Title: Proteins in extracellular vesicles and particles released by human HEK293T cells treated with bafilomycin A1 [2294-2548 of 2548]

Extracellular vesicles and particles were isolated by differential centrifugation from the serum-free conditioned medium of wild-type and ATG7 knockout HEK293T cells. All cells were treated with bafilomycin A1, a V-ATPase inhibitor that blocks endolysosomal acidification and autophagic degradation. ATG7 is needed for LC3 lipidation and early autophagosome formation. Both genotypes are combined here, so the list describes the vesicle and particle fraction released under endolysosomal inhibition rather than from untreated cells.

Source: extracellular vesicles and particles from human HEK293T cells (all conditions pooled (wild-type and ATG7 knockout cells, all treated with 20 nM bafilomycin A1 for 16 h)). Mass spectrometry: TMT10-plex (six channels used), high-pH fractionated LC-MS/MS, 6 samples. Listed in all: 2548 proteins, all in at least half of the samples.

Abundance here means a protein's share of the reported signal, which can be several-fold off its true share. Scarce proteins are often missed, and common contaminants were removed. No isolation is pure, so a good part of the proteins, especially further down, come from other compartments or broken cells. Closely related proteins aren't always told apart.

* ARGLU1; 22 ppm, annotated in: nucleus and chromosome
* COL1A2; 22 ppm, annotated in: secreted and extracellular space
* MTCH2; 22 ppm, annotated in: mitochondrion
* HECTD1; 22 ppm
* ADAM11; 22 ppm, annotated in: presynaptic cell membrane and perikaryon
* MED4; 22 ppm, annotated in: nucleus
* ST3GAL5; 22 ppm, annotated in: Golgi
* RAD23A; 22 ppm, annotated in: nucleus
* RAB43; 22 ppm, annotated in: cytoplasmic vesicle and phagosome
* ZFPL1; 22 ppm, annotated in: Golgi
* FAM20B; 21 ppm, annotated in: Golgi
* DDT/DDTL; 21 ppm, annotated in: cytoplasm
* WDR91; 21 ppm, annotated in: early endosome membrane and late endosome membrane
* BYSL; 21 ppm, annotated in: cytoplasm and nucleus
* CSNK1G1; 21 ppm, annotated in: cytoplasm
* PPP2R2A; 20 ppm
* CHST7; 20 ppm, annotated in: Golgi
* ATP5PB; 20 ppm, annotated in: mitochondrion
* PPAN; 20 ppm, annotated in: nucleus and nucleolus
* SNRNP200; 20 ppm, annotated in: nucleus
* CS; 20 ppm, annotated in: mitochondrion
* THOP1; 20 ppm, annotated in: cytoplasm
* GOLPH3; 20 ppm, annotated in: Golgi and mitochondrion
* SEMA3C; 20 ppm, annotated in: secreted
* P2RX4; 20 ppm, annotated in: cell membrane and lysosome
* DDX39A; 20 ppm, annotated in: nucleus and cytoplasm
* LMNA; 19 ppm, annotated in: nucleus and nucleoplasm
* HEATR1; 19 ppm, annotated in: nucleus and nucleolus
* GNPTAB; 19 ppm, annotated in: Golgi
* NUDCD2; 19 ppm, annotated in: chromosome and centromere
* SMAD5/SMAD3/SMAD1/…; 19 ppm, annotated in: cytoplasm and nucleus
* FHOD1; 19 ppm, annotated in: cytoplasm and cytoskeleton
* NOL9; 19 ppm, annotated in: nucleus and nucleolus
* CDH1; 19 ppm, annotated in: cell junction and adherens junction
* FAM20C; 19 ppm, annotated in: Golgi and secreted
* SMC1A; 19 ppm, annotated in: nucleus and chromosome
* ARL15; 19 ppm
* GOLGB1; 18 ppm, annotated in: Golgi
* SAFB; 18 ppm, annotated in: nucleus
* SERINC5; 18 ppm, annotated in: cell membrane and cytoplasm
* NRCAM; 18 ppm, annotated in: cell membrane and cell projection
* CDCA8; 18 ppm, annotated in: nucleus and nucleolus
* PAG1; 18 ppm, annotated in: cell membrane
* SLC2A12; 18 ppm, annotated in: cell membrane and endomembrane system
* NME3; 18 ppm, annotated in: mitochondrion and cytoplasm
* GAS1; 18 ppm, annotated in: cell membrane
* UBA5; 18 ppm, annotated in: cytoplasm and nucleus
* OTUD7B/OTUD7A; 18 ppm, annotated in: cytoplasm and nucleus
* RETREG2; 18 ppm, annotated in: endoplasmic reticulum
* TAB1; 18 ppm, annotated in: cytoplasm and cytosol
* SFXN1; 18 ppm, annotated in: mitochondrion
* B4GALT6; 18 ppm, annotated in: Golgi
* GXYLT1; 18 ppm, annotated in: membrane
* PDGFC; 18 ppm, annotated in: cytoplasm and cytosol
* ENOPH1; 18 ppm, annotated in: cytoplasm and nucleus
* DDAH1; 17 ppm
* TAOK1; 17 ppm, annotated in: cytoplasm
* ORAI1; 17 ppm, annotated in: cell membrane and basolateral cell membrane
* PFKM; 17 ppm, annotated in: cytoplasm
* LAMA2; 17 ppm, annotated in: secreted and extracellular space
* ADCY7; 17 ppm, annotated in: membrane
* DDX20; 17 ppm, annotated in: cytoplasm and nucleus
* UBE2V1; 17 ppm, annotated in: nucleus
* TMF1; 17 ppm, annotated in: cytoplasm and nucleus
* PALS1; 17 ppm, annotated in: Golgi and cell membrane
* CALD1; 17 ppm, annotated in: cytoplasm and cytoskeleton
* GLOD4; 17 ppm, annotated in: mitochondrion
* STEAP2; 17 ppm, annotated in: endosome membrane and cell membrane
* FN3KRP; 17 ppm
* KIF2C; 17 ppm, annotated in: cytoplasm and cytoskeleton
* MTREX; 17 ppm, annotated in: nucleus and nucleoplasm
* VPS33A; 17 ppm, annotated in: cytoplasmic vesicle and late endosome membrane
* PARD3; 17 ppm, annotated in: cytoplasm and endomembrane system
* VPS11; 17 ppm, annotated in: endosome and late endosome membrane
* EEA1; 16 ppm, annotated in: cytoplasm and early endosome membrane
* EIF1AX/EIF1AY; 16 ppm, annotated in: cytoplasm
* TBCE; 16 ppm, annotated in: cytoplasm and cytoskeleton
* SLC35E1; 16 ppm, annotated in: membrane
* NUBP2; 16 ppm, annotated in: nucleus and cytoplasm
* NMT1; 16 ppm, annotated in: cytoplasm and cytosol
* ROCK1; 16 ppm, annotated in: cytoplasm and cytoskeleton
* AUP1; 16 ppm, annotated in: endoplasmic reticulum and lipid droplet
* PDS5B; 16 ppm, annotated in: nucleus
* C3orf80; 16 ppm, annotated in: membrane
* TPST2; 16 ppm, annotated in: Golgi
* MAPK3; 16 ppm, annotated in: cytoplasm and nucleus
* NANS; 15 ppm
* COL4A6; 15 ppm, annotated in: secreted and extracellular space
* WBP1L; 15 ppm, annotated in: membrane
* EIF3M; 15 ppm, annotated in: cytoplasm
* RUFY1; 15 ppm, annotated in: early endosome membrane
* DYNC1I2; 15 ppm, annotated in: cytoplasm and cytoskeleton
* GLUL; 15 ppm, annotated in: cytoplasm and cytosol
* ANO5; 15 ppm, annotated in: endoplasmic reticulum and cell membrane
* SNRPA1; 15 ppm, annotated in: nucleus
* MREG; 15 ppm, annotated in: apical cell membrane and melanosome membrane
* GGA2; 15 ppm, annotated in: Golgi and endosome membrane
* CPSF7; 15 ppm, annotated in: nucleus and cytoplasm
* YME1L1; 15 ppm, annotated in: mitochondrion
* EIF4B; 15 ppm
* MARCHF9; 15 ppm, annotated in: Golgi and lysosome
* PGRMC2; 15 ppm, annotated in: membrane and nucleus
* REEP6; 15 ppm, annotated in: endoplasmic reticulum and cytoplasmic vesicle
* HYCC1; 15 ppm, annotated in: cytoplasm and cytosol
* PGAP6; 15 ppm, annotated in: cell membrane and lysosome
* PANX1; 14 ppm, annotated in: cell membrane and endoplasmic reticulum
* LARP7; 14 ppm, annotated in: nucleus and nucleoplasm
* NF2; 14 ppm, annotated in: cell projection and filopodium membrane
* SULF1; 14 ppm, annotated in: endoplasmic reticulum and Golgi
* ARPC4; 14 ppm, annotated in: cytoplasm and cytoskeleton
* OBSL1; 14 ppm, annotated in: cytoplasm and cytoskeleton
* TBC1D4; 14 ppm, annotated in: cytoplasm
* AP1S2; 14 ppm, annotated in: Golgi and cytoplasmic vesicle membrane
* NECTIN1; 14 ppm, annotated in: cell membrane and cell junction
* TSPAN31; 14 ppm, annotated in: membrane
* CSRP2; 14 ppm, annotated in: nucleus
* SGMS1; 14 ppm, annotated in: Golgi
* ATP6V1H; 14 ppm, annotated in: cytoplasmic vesicle and clathrin-coated vesicle membrane
* DNAJC13; 14 ppm, annotated in: early endosome and early endosome membrane
* ZNF326; 14 ppm, annotated in: nucleus
* FZD3; 14 ppm, annotated in: membrane and cell membrane
* BAIAP2; 13 ppm, annotated in: cytoplasm and membrane
* CUL2; 13 ppm, annotated in: nucleus
* NEFM; 13 ppm, annotated in: cytoplasm and cytoskeleton
* ARRDC3; 13 ppm, annotated in: cytoplasm and cell membrane
* AMIGO1; 13 ppm, annotated in: cell membrane and perikaryon
* FMR1; 13 ppm, annotated in: cytoplasm and cytoplasmic ribonucleoprotein granule
* IQGAP2; 13 ppm
* UTP18; 13 ppm, annotated in: nucleus and nucleolus
* AGTR1; 13 ppm, annotated in: cell membrane
* TPCN1; 13 ppm, annotated in: lysosome and endosome membrane
* ALYREF; 13 ppm, annotated in: nucleus and cytoplasm
* MYO1E; 13 ppm, annotated in: cytoplasm and cytoskeleton
* LPCAT1; 13 ppm, annotated in: endoplasmic reticulum and Golgi
* GSK3A; 13 ppm
* GOPC; 13 ppm, annotated in: cytoplasm and Golgi
* PRICKLE3; 13 ppm, annotated in: cytoplasm and cell membrane
* PPP1R7; 13 ppm, annotated in: nucleus
* COG3; 12 ppm, annotated in: Golgi
* TK1; 12 ppm, annotated in: cytoplasm
* BZW1; 12 ppm
* ATP7B; 12 ppm, annotated in: Golgi and late endosome
* TSHZ3; 12 ppm, annotated in: nucleus and cell projection
* GRB10; 12 ppm, annotated in: cytoplasm
* CELSR1; 12 ppm, annotated in: cell membrane
* SPCS2; 12 ppm, annotated in: endoplasmic reticulum
* ENTREP3; 11 ppm, annotated in: membrane
* KHSRP; 11 ppm, annotated in: nucleus and cytoplasm
* MON1B; 11 ppm
* MCTS1; 11 ppm, annotated in: cytoplasm
* SLC39A3; 11 ppm, annotated in: cell membrane and apical cell membrane
* EXOSC4; 11 ppm, annotated in: cytoplasm and nucleus
* CCAR1; 11 ppm, annotated in: cytoplasm and perinuclear region
* CDC5L; 11 ppm, annotated in: nucleus and cytoplasm
* SLC35F1; 11 ppm, annotated in: cytoplasmic vesicle and secretory vesicle
* TRPM4; 11 ppm, annotated in: cell membrane and endoplasmic reticulum
* ABCD4; 11 ppm, annotated in: endoplasmic reticulum and lysosome
* MINK1; 11 ppm, annotated in: cytoplasm and postsynaptic density
* NEU1; 11 ppm, annotated in: lysosome and cell membrane
* TMEM132E; 11 ppm, annotated in: membrane
* FKBP3; 11 ppm, annotated in: nucleus
* PGAP4; 11 ppm, annotated in: Golgi
* SF3B2; 10 ppm, annotated in: nucleus
* NUDT16L1; 10 ppm, annotated in: nucleus
* H2AX; 9.7 ppm, annotated in: nucleus and chromosome
* MON2; 9.6 ppm, annotated in: early endosome membrane
* APOL2; 9.6 ppm, annotated in: cytoplasm
* UTP4; 9.5 ppm, annotated in: nucleus and nucleolus
* TMEM237; 9.5 ppm, annotated in: membrane and cell projection
* CHRDL1; 9.3 ppm, annotated in: secreted
* PSMB3; 9.3 ppm, annotated in: cytoplasm and nucleus
* IQGAP3; 9.2 ppm
* UBR4; 9 ppm, annotated in: cytoplasm and cytoskeleton
* THOC1; 9 ppm, annotated in: nucleus and nucleoplasm
* TNPO3; 9 ppm, annotated in: nucleus and cytoplasm
* DHFR; 8.9 ppm, annotated in: mitochondrion and cytoplasm
* FGFBP3; 8.8 ppm, annotated in: secreted
* SLC47A1; 8.8 ppm, annotated in: cell membrane and apical cell membrane
* ENPEP; 8.7 ppm, annotated in: cell membrane
* MARVELD1; 8.6 ppm, annotated in: cell membrane and cytoplasm
* NAA10; 8.6 ppm, annotated in: cytoplasm and nucleus
* VPS29; 8.5 ppm, annotated in: cytoplasm and membrane
* GDF11; 8.5 ppm, annotated in: secreted
* DLG3; 8.5 ppm
* SH3PXD2B; 8.4 ppm, annotated in: cytoplasm and cell projection
* CPOX; 8.2 ppm, annotated in: mitochondrion
* CTDSPL; 8.1 ppm, annotated in: nucleus
* GALNT14; 8 ppm, annotated in: Golgi
* FIBP; 8 ppm, annotated in: nucleus and endomembrane system
* MSH2; 8 ppm, annotated in: nucleus and chromosome
* BBS4; 7.9 ppm, annotated in: cytoplasm and cytoskeleton
* TBC1D9B/TBC1D9; 7.7 ppm, annotated in: membrane
* MAP3K7; 7.7 ppm, annotated in: cytoplasm and cell membrane
* WDR48; 7.6 ppm, annotated in: nucleus and cytoplasm
* LCLAT1; 7.6 ppm, annotated in: endoplasmic reticulum
* SORBS3; 7.6 ppm, annotated in: cell junction and cytoplasm
* NUP210; 7.5 ppm, annotated in: nucleus and nuclear pore complex
* NEDD4; 7.4 ppm, annotated in: cytoplasm and nucleus
* CAPN15; 7.4 ppm
* LSAMP; 7.3 ppm, annotated in: cell membrane
* PDCD10; 7.3 ppm, annotated in: cytoplasm and Golgi
* SLC25A11; 7.3 ppm, annotated in: mitochondrion
* THEM6; 7.2 ppm, annotated in: secreted
* PAK4/PAK5; 7 ppm, annotated in: cytoplasm
* CPVL; 7 ppm
* RNF114; 7 ppm, annotated in: cytoplasm and nucleus
* ARFIP2; 6.9 ppm, annotated in: Golgi
* CDV3; 6.9 ppm, annotated in: cytoplasm
* UBXN6; 6.8 ppm, annotated in: cytoplasm and cytosol
* MVB12B; 6.7 ppm, annotated in: endosome and late endosome membrane
* SF3B1; 6.7 ppm, annotated in: nucleus
* RNF5/RNF185; 6.7 ppm, annotated in: cell membrane and mitochondrion
* CEP290; 6.7 ppm, annotated in: cytoplasm and cytoskeleton
* RABGGTB; 6.6 ppm
* HARS1; 6.6 ppm, annotated in: cytoplasm
* XPO7; 6.5 ppm, annotated in: cytoplasm and nucleus
* IDH1; 6.3 ppm, annotated in: cytoplasm and cytosol
* MSH6; 6.3 ppm, annotated in: nucleus and chromosome
* ANKLE2; 6.1 ppm, annotated in: endoplasmic reticulum
* WASL; 6 ppm, annotated in: cytoplasm and cytoskeleton
* MOGS; 6 ppm, annotated in: endoplasmic reticulum
* MYO1C; 5.9 ppm, annotated in: cytoplasm and nucleus
* GNAZ; 5.9 ppm, annotated in: membrane
* ATP11A; 5.8 ppm, annotated in: cell membrane and early endosome
* SHMT1; 5.8 ppm, annotated in: cytoplasm
* POLR2J3/POLR2J2/POLR2J; 5.8 ppm, annotated in: nucleus
* ZFAND2B; 5.8 ppm, annotated in: endoplasmic reticulum
* MEPCE; 5.4 ppm, annotated in: nucleus
* SAFB2; 5.1 ppm, annotated in: cytoplasm and nucleus
* CEP89; 5.1 ppm, annotated in: cytoplasm and cytosol
* MFSD14A; 4.9 ppm, annotated in: membrane
* RBSN; 4.8 ppm, annotated in: cell membrane and early endosome membrane
* MICA; 4.7 ppm, annotated in: cell membrane and cytoplasm
* CCDC85C; 4.7 ppm, annotated in: cell junction and tight junction
* RAB2B; 4.6 ppm, annotated in: cell membrane and endoplasmic reticulum
* UAP1/UAP1L1; 4.5 ppm, annotated in: cytoplasm and cytosol
* ZFP36L2; 4.4 ppm, annotated in: nucleus and cytoplasm
* ATXN2L; 4.4 ppm, annotated in: membrane and cytoplasm
* KIAA1549L; 4.4 ppm, annotated in: membrane
* IGFALS; 4 ppm, annotated in: secreted and extracellular space
* ADNP; 4 ppm, annotated in: nucleus and chromosome
* TPX2; 3.7 ppm, annotated in: nucleus and cytoplasm
* PSMD9; 3.7 ppm
* TSNAX; 3.6 ppm, annotated in: cytoplasm and perinuclear region
* XRN2; 3.6 ppm, annotated in: nucleus and nucleolus
* GBF1; 3.2 ppm, annotated in: Golgi and endoplasmic reticulum
* UTP15; 3.1 ppm, annotated in: nucleus and nucleolus
* AKR1A1; 3 ppm, annotated in: cytoplasm and cytosol
* PELO; 3 ppm, annotated in: cytoplasm
* PBXIP1; 2.8 ppm, annotated in: cytoplasm and cytoskeleton
* PRKCI; 2.3 ppm, annotated in: cytoplasm and membrane
* MTX1; 2.2 ppm, annotated in: membrane and mitochondrion
* VPS26B; 1.4 ppm, annotated in: cytoplasm and membrane
* PSMD7; 0.56 ppm
* ASPH; 0.3 ppm, annotated in: endoplasmic reticulum and sarcoplasmic reticulum membrane